## Haloferax volcanii radA (DNA repair and recombination protein RadA)

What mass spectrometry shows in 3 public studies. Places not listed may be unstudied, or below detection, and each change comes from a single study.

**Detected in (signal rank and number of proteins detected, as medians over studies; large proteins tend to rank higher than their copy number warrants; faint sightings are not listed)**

• cultured cells | #58 of 2100 (2 studies, 54 to 62)

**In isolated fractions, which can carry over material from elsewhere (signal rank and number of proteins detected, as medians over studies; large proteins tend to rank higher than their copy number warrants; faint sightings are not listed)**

• cultured cells, soluble fraction | #200 of 2200 (1 study)
• cultured cells, membranes | #300 of 2200 (1 study)